Aedes aegypti 5579901 – 10 kDa heat shock protein, mitochondrial

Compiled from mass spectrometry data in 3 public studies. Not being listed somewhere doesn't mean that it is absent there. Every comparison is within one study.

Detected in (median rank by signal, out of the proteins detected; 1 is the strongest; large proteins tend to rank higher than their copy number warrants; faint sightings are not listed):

  midgut; no. 210 of 2900 (1 study)
  Aag-2 cells; no. 250 of 1400 (1 study)
  Aag-2 cells (Aedes aegypti with Chikungunya virus); no. 260 of 1300 (1 study)
  embryo (Aedes aegypti with Wolbachia pipientis); no. 280 of 1000 (1 study)
  testis (Aedes aegypti with Wolbachia pipientis); no. 430 of 2400 (1 study)